## HNRNPC – RRM domain-containing protein in Felis catus

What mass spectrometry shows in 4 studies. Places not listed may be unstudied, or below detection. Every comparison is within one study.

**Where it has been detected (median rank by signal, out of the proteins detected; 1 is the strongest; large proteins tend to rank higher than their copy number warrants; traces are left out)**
oocytes	no. 540 of 3200 (1 study)
renal medulla	no. 520 of 2400 (1 study)
brain	no. 440 of 1300 (1 study)
connective tissue	no. 740 of 1800 (1 study)
renal cortex	no. 920 of 2600 (1 study)